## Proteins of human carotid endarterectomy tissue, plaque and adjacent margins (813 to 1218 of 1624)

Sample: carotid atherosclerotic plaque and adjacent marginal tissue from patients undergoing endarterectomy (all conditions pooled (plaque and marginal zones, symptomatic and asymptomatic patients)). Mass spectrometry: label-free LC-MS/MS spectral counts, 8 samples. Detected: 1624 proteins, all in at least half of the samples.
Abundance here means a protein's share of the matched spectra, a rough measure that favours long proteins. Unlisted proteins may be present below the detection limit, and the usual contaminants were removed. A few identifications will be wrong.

813. HLA-B	0.028%
814. RPS25	0.028%
815. CFI	0.028%, detected in 7 of 8
816. STX7	0.027%
817. GPX1	0.027%
818. LBP	0.027%
819. PNP	0.027%, detected in 7 of 8
820. PAK2	0.027%, detected in 7 of 8
821. POGLUT3	0.027%
822. HAAO	0.027%, detected in 7 of 8
823. ATP5F1C	0.027%
824. MATR3	0.027%, detected in 6 of 8
825. COL4A2	0.027%
826. GPX3	0.027%
827. TUBA4A	0.027%
828. NANS	0.027%
829. FABP5	0.027%, detected in 5 of 8
830. PSMC5	0.027%
831. APPL1	0.027%
832. ENDOD1	0.026%, detected in 7 of 8
833. ERGIC1	0.026%
834. COL1A2	0.026%
835. ALDH9A1	0.026%
836. PPP1R14A	0.026%, detected in 7 of 8
837. LRPAP1	0.026%, detected in 7 of 8
838. TPT1	0.026%
839. RPL11	0.026%
840. HNRNPUL2	0.026%
841. FKBP1A	0.026%
842. PALM2AKAP2	0.026%, detected in 6 of 8
843. PTPRC	0.026%, detected in 4 of 8
844. SMS	0.026%
845. PSMC4	0.026%
846. AFM	0.026%, detected in 7 of 8
847. IFITM3	0.026%
848. ATP5MG	0.026%
849. RANBP1	0.025%, detected in 7 of 8
850. DCN	0.025%, detected in 7 of 8
851. CRIP2	0.025%, detected in 7 of 8
852. DCTN3	0.025%
853. SERBP1	0.025%, detected in 7 of 8
854. AIF1	0.025%, detected in 6 of 8
855. DHX9	0.025%, detected in 7 of 8
856. PDCD6	0.025%
857. ECHS1	0.025%
858. CUTA	0.025%
859. RPS3A	0.025%
860. SLC2A1	0.025%
861. EPDR1	0.025%
862. PPP1R12B	0.025%, detected in 7 of 8
863. MECP2	0.025%, detected in 5 of 8
864. COMT	0.025%
865. DYNC1LI1	0.025%, detected in 7 of 8
866. DDT	0.025%
867. TXNL1	0.025%, detected in 7 of 8
868. CLEC11A	0.025%, detected in 6 of 8
869. CD47	0.025%
870. PHPT1	0.025%
871. OLA1	0.024%
872. ARPC1A	0.024%, detected in 6 of 8
873. SNX9	0.024%, detected in 6 of 8
874. ILF2	0.024%
875. HSD17B12	0.024%
876. ATP6V1E1	0.024%, detected in 6 of 8
877. FILIP1L	0.024%, detected in 4 of 8
878. ROCK2	0.024%, detected in 5 of 8
879. RPL13	0.024%
880. APOH	0.024%
881. ELN	0.024%, detected in 7 of 8
882. TMED4	0.024%
883. COPS4	0.024%, detected in 5 of 8
884. IST1	0.024%
885. GLS	0.024%, detected in 5 of 8
886. SCRN1	0.024%
887. RAB8A	0.024%
888. UQCRFS1	0.024%
889. OXSR1	0.024%
890. HP1BP3	0.024%, detected in 4 of 8
891. HMGB1	0.024%, detected in 5 of 8
892. NAXE	0.024%
893. TXNDC17	0.023%
894. TMX1	0.023%
895. PPP2CB	0.023%
896. CD74	0.023%, detected in 7 of 8
897. ADIRF	0.023%
898. ITGAM	0.023%, detected in 4 of 8
899. RPL38	0.023%
900. IGHV3-7	0.023%
901. FAH	0.023%
902. G3BP1	0.023%
903. EMILIN1	0.023%, detected in 5 of 8
904. IMPDH2	0.023%, detected in 7 of 8
905. CD81	0.023%, detected in 7 of 8
906. RCN1	0.023%
907. ITIH5	0.023%, detected in 4 of 8
908. TMED9	0.023%
909. SPARCL1	0.022%, detected in 6 of 8
910. EIF4A1	0.022%, detected in 7 of 8
911. FRZB	0.022%
912. STX12	0.022%, detected in 7 of 8
913. PRPS1	0.022%
914. AQP1	0.022%, detected in 7 of 8
915. PFKM	0.022%, detected in 5 of 8
916. TXN	0.022%
917. APOM	0.022%, detected in 6 of 8
918. ALAD	0.022%, detected in 7 of 8
919. EIF4E	0.022%
920. BZW1	0.022%, detected in 4 of 8
921. STAB1	0.022%, detected in 5 of 8
922. SEC23A	0.022%, detected in 7 of 8
923. PAFAH1B2	0.022%
924. SUCLG1	0.022%
925. HSPB7	0.022%, detected in 6 of 8
926. TMPO	0.022%, detected in 7 of 8
927. C8G	0.022%
928. APOA2	0.022%
929. PDE5A	0.022%, detected in 5 of 8
930. RPL17	0.021%
931. FLOT2	0.021%, detected in 6 of 8
932. RAI14	0.021%, detected in 4 of 8
933. NPC2	0.021%, detected in 7 of 8
934. SERPINA6	0.021%, detected in 7 of 8
935. S100A10	0.021%
936. HLA-A	0.021%
937. AGL	0.021%, detected in 6 of 8
938. DDX3X	0.021%, detected in 6 of 8
939. ERLIN2	0.021%, detected in 6 of 8
940. NUDC	0.021%, detected in 6 of 8
941. RBM3	0.021%
942. ALDH3A2	0.021%, detected in 5 of 8
943. SYPL1	0.021%
944. ME2	0.021%, detected in 4 of 8
945. NQO1	0.021%, detected in 5 of 8
946. BSG	0.021%
947. IAH1	0.021%, detected in 7 of 8
948. IGKV3D-20	0.021%
949. TPP1	0.021%
950. RPS11	0.021%
951. NQO2	0.021%, detected in 6 of 8
952. RPS13	0.021%
953. GARS1	0.021%, detected in 7 of 8
954. CZIB	0.021%
955. ARL6IP5	0.021%, detected in 7 of 8
956. VAPB	0.021%
957. VAMP3	0.021%
958. SUCLA2	0.021%, detected in 7 of 8
959. ELOB	0.021%
960. HPRT1	0.021%
961. PFN2	0.021%
962. PSMB2	0.02%
963. CRK	0.02%, detected in 7 of 8
964. ACAA2	0.02%, detected in 7 of 8
965. ARPC5L	0.02%, detected in 7 of 8
966. RPS21	0.02%
967. GYG1	0.02%, detected in 6 of 8
968. PURA	0.02%, detected in 7 of 8
969. DHRS7	0.02%
970. DYNLRB1	0.02%
971. ITPR1	0.02%, detected in 6 of 8
972. COX5B	0.02%
973. ENPP1	0.02%, detected in 5 of 8
974. FYCO1	0.02%, detected in 5 of 8
975. MANF	0.02%
976. NME1	0.02%
977. NAPG	0.02%, detected in 7 of 8
978. PSMC1	0.02%, detected in 6 of 8
979. DDAH1	0.02%, detected in 4 of 8
980. PSMD8	0.02%
981. NIT2	0.02%, detected in 7 of 8
982. FKBP2	0.02%
983. HARS1	0.02%, detected in 5 of 8
984. RPL8	0.02%, detected in 7 of 8
985. FHL3	0.02%, detected in 7 of 8
986. MAPRE2	0.02%
987. PSMB1	0.02%
988. COX5A	0.02%
989. SRP14	0.019%, detected in 7 of 8
990. NUCB2	0.019%, detected in 6 of 8
991. GSTM1	0.019%, detected in 7 of 8
992. DNM1L	0.019%, detected in 7 of 8
993. RPS17	0.019%
994. COL3A1	0.019%
995. AK3	0.019%, detected in 7 of 8
996. TMED2	0.019%
997. PSMD7	0.019%, detected in 7 of 8
998. SERPINE2	0.019%, detected in 4 of 8
999. IDH3A	0.019%
1000. COMP	0.019%, detected in 7 of 8
1001. GNA11	0.019%, detected in 7 of 8
1002. RPL27A	0.019%, detected in 7 of 8
1003. SET	0.019%, detected in 7 of 8
1004. TUBB3	0.019%
1005. MAP1LC3B2	0.019%, detected in 7 of 8
1006. NONO	0.019%, detected in 7 of 8
1007. SUN2	0.019%, detected in 6 of 8
1008. TPM3	0.019%
1009. IGFBP5	0.019%, detected in 7 of 8
1010. S100A16	0.019%
1011. F12	0.019%
1012. ENG	0.019%, detected in 7 of 8
1013. ISLR	0.019%
1014. RPS8	0.019%, detected in 7 of 8
1015. DDB1	0.019%, detected in 6 of 8
1016. LANCL1	0.019%, detected in 6 of 8
1017. ECH1	0.018%
1018. HNRNPF	0.018%
1019. EIF4H	0.018%
1020. GLIPR2	0.018%
1021. RPS14	0.018%, detected in 7 of 8
1022. H1-0	0.018%, detected in 7 of 8
1023. PPT1	0.018%
1024. H3-3A	0.018%
1025. SPP1	0.018%, detected in 4 of 8
1026. COX7A2	0.018%
1027. RALA	0.018%
1028. ARF6	0.018%
1029. ENTPD1	0.018%
1030. PLIN2	0.018%, detected in 4 of 8
1031. FUS	0.018%, detected in 7 of 8
1032. UQCRB	0.018%, detected in 7 of 8
1033. RTN3	0.018%
1034. ATP5PF	0.018%, detected in 7 of 8
1035. NPTN	0.018%, detected in 7 of 8
1036. YARS1	0.018%, detected in 6 of 8
1037. ALDH6A1	0.018%, detected in 6 of 8
1038. RPL26L1	0.018%
1039. TNFRSF11B	0.018%
1040. CPNE3	0.017%, detected in 6 of 8
1041. SELENOP	0.017%, detected in 6 of 8
1042. FKBP10	0.017%
1043. HINT2	0.017%, detected in 7 of 8
1044. PSMB6	0.017%
1045. PCBP2	0.017%
1046. BANF1	0.017%
1047. FIS1	0.017%
1048. SUSD2	0.017%, detected in 6 of 8
1049. C1orf198	0.017%, detected in 6 of 8
1050. SGCB	0.017%, detected in 6 of 8
1051. CTNND1	0.017%, detected in 6 of 8
1052. RBP4	0.017%, detected in 7 of 8
1053. DAG1	0.017%, detected in 6 of 8
1054. ENSA	0.017%, detected in 6 of 8
1055. NID1	0.017%, detected in 6 of 8
1056. GSTK1	0.017%, detected in 6 of 8
1057. IGHV6-1	0.017%
1058. CTNNB1	0.017%, detected in 6 of 8
1059. CRYL1	0.017%, detected in 7 of 8
1060. PFDN2	0.017%, detected in 6 of 8
1061. CAMK2G	0.017%, detected in 6 of 8
1062. NUTF2	0.017%
1063. LIMS2	0.017%
1064. TNPO1	0.017%, detected in 6 of 8
1065. GMFG	0.017%
1066. TFG	0.017%
1067. IMPA1	0.017%
1068. FGL2	0.017%, detected in 6 of 8
1069. MPST	0.017%, detected in 6 of 8
1070. RPL23	0.017%
1071. PDXK	0.017%, detected in 6 of 8
1072. LPA	0.017%, detected in 6 of 8
1073. NSF	0.017%, detected in 6 of 8
1074. PPP1R7	0.017%
1075. CDC37	0.017%, detected in 6 of 8
1076. LEMD2	0.017%, detected in 5 of 8
1077. RAP2B	0.017%, detected in 6 of 8
1078. ATP1B1	0.017%, detected in 5 of 8
1079. ARF5	0.017%
1080. APOL1	0.017%, detected in 5 of 8
1081. ANP32A	0.017%, detected in 6 of 8
1082. GPD1L	0.016%, detected in 6 of 8
1083. VPS4B	0.016%, detected in 6 of 8
1084. PTPN11	0.016%, detected in 6 of 8
1085. SH3BGRL3	0.016%
1086. CTSH	0.016%, detected in 5 of 8
1087. ACOT9	0.016%, detected in 7 of 8
1088. RPL14	0.016%
1089. NDUFS1	0.016%, detected in 7 of 8
1090. CMBL	0.016%, detected in 7 of 8
1091. EFEMP2	0.016%, detected in 7 of 8
1092. PRKACA	0.016%
1093. ADIPOQ	0.016%
1094. HIBCH	0.016%, detected in 7 of 8
1095. SSR1	0.016%, detected in 7 of 8
1096. RAB21	0.016%, detected in 6 of 8
1097. RDX	0.016%, detected in 7 of 8
1098. SH3GLB2	0.016%, detected in 6 of 8
1099. MMP2	0.016%, detected in 7 of 8
1100. RPL13A	0.016%
1101. RPL22	0.016%, detected in 7 of 8
1102. MGP	0.016%
1103. GM2A	0.016%, detected in 5 of 8
1104. PCBD1	0.016%, detected in 6 of 8
1105. LIMCH1	0.016%, detected in 4 of 8
1106. KHDRBS1	0.016%
1107. HNMT	0.016%, detected in 7 of 8
1108. CNP	0.016%, detected in 6 of 8
1109. GFPT1	0.016%, detected in 6 of 8
1110. NCKAP1	0.016%, detected in 6 of 8
1111. NNT	0.016%, detected in 6 of 8
1112. CACYBP	0.015%
1113. APOOL	0.015%, detected in 5 of 8
1114. TRIP10	0.015%, detected in 6 of 8
1115. JCHAIN	0.015%
1116. IGHV3-15	0.015%
1117. ASS1	0.015%, detected in 4 of 8
1118. TXNDC12	0.015%, detected in 7 of 8
1119. FBN1	0.015%, detected in 6 of 8
1120. STMN1	0.015%, detected in 7 of 8
1121. RPS10	0.015%
1122. FUBP1	0.015%, detected in 7 of 8
1123. NARS1	0.015%, detected in 7 of 8
1124. MESD	0.015%, detected in 5 of 8
1125. SPARC	0.015%, detected in 7 of 8
1126. SDCBP	0.015%, detected in 7 of 8
1127. LAMP2	0.015%, detected in 7 of 8
1128. PPL	0.015%
1129. CYBRD1	0.015%, detected in 7 of 8
1130. PLD3	0.015%, detected in 4 of 8
1131. CISD1	0.015%
1132. HLA-DPA1	0.015%, detected in 7 of 8
1133. GOT2	0.015%
1134. HMGB2	0.015%, detected in 6 of 8
1135. PSMD14	0.015%, detected in 7 of 8
1136. RAB18	0.015%, detected in 7 of 8
1137. TOLLIP	0.015%, detected in 7 of 8
1138. QSOX1	0.015%, detected in 6 of 8
1139. YAP1	0.015%, detected in 5 of 8
1140. RNPEP	0.015%, detected in 7 of 8
1141. ELAVL1	0.015%, detected in 7 of 8
1142. PITPNA	0.015%, detected in 7 of 8
1143. SMOC2	0.015%, detected in 6 of 8
1144. SCAMP1	0.015%, detected in 7 of 8
1145. COX6C	0.015%
1146. RARS1	0.015%, detected in 7 of 8
1147. VPS26A	0.015%, detected in 7 of 8
1148. SCPEP1	0.015%, detected in 5 of 8
1149. UBA2	0.015%, detected in 7 of 8
1150. PTK2	0.015%, detected in 5 of 8
1151. TWF1	0.015%, detected in 7 of 8
1152. CD99	0.014%, detected in 7 of 8
1153. PPBP	0.014%, detected in 7 of 8
1154. DTNA	0.014%, detected in 4 of 8
1155. ERH	0.014%
1156. EIF1	0.014%, detected in 7 of 8
1157. ACSL1	0.014%, detected in 5 of 8
1158. SNTB1	0.014%, detected in 4 of 8
1159. MXRA7	0.014%, detected in 6 of 8
1160. UACA	0.014%, detected in 6 of 8
1161. FKBP4	0.014%, detected in 6 of 8
1162. TMEM109	0.014%
1163. TMED5	0.014%
1164. ITPA	0.014%, detected in 6 of 8
1165. MARS1	0.014%, detected in 6 of 8
1166. HNRNPAB	0.014%
1167. NCALD	0.014%
1168. LGMN	0.014%, detected in 4 of 8
1169. CTSS	0.014%, detected in 4 of 8
1170. GGT5	0.014%, detected in 6 of 8
1171. GSS	0.014%, detected in 5 of 8
1172. AAMDC	0.014%, detected in 4 of 8
1173. GNB1	0.014%
1174. PTGES3	0.014%, detected in 5 of 8
1175. IGKV4-1	0.014%, detected in 7 of 8
1176. BCAP29	0.014%, detected in 5 of 8
1177. ARPC3	0.014%
1178. SAE1	0.014%, detected in 5 of 8
1179. ACP1	0.014%
1180. PSMD12	0.014%
1181. PGRMC2	0.014%
1182. RBBP4	0.014%, detected in 7 of 8
1183. GLG1	0.014%, detected in 7 of 8
1184. ATP5MK	0.014%
1185. ISYNA1	0.014%, detected in 5 of 8
1186. RPL9	0.014%
1187. DNPEP	0.014%, detected in 6 of 8
1188. ELOC	0.014%, detected in 7 of 8
1189. TIMP3	0.014%, detected in 7 of 8
1190. PAICS	0.014%, detected in 6 of 8
1191. MRC2	0.013%, detected in 6 of 8
1192. CTSC	0.013%, detected in 4 of 8
1193. GPX4	0.013%, detected in 7 of 8
1194. FBLN2	0.013%, detected in 5 of 8
1195. NPL	0.013%, detected in 4 of 8
1196. EIF2S3B	0.013%, detected in 7 of 8
1197. RARRES2	0.013%, detected in 7 of 8
1198. PSMD5	0.013%, detected in 6 of 8
1199. PLEK	0.013%, detected in 6 of 8
1200. EML2	0.013%, detected in 6 of 8
1201. PSMD9	0.013%, detected in 7 of 8
1202. ALYREF	0.013%, detected in 7 of 8
1203. ATP5F1D	0.013%, detected in 7 of 8
1204. LAMTOR1	0.013%, detected in 7 of 8
1205. CRKL	0.013%, detected in 7 of 8
1206. LIN7C	0.013%, detected in 5 of 8
1207. STK38L	0.013%, detected in 6 of 8
1208. ENAH	0.013%, detected in 5 of 8
1209. TPSB2	0.013%, detected in 7 of 8
1210. KARS1	0.013%, detected in 5 of 8
1211. ZMPSTE24	0.013%, detected in 6 of 8
1212. VBP1	0.013%, detected in 6 of 8
1213. EIF2S2	0.013%, detected in 6 of 8
1214. TKFC	0.013%, detected in 7 of 8
1215. SLC25A12	0.013%, detected in 5 of 8
1216. CHCHD3	0.013%, detected in 6 of 8
1217. CCN3	0.013%, detected in 6 of 8
1218. EMD	0.013%, detected in 6 of 8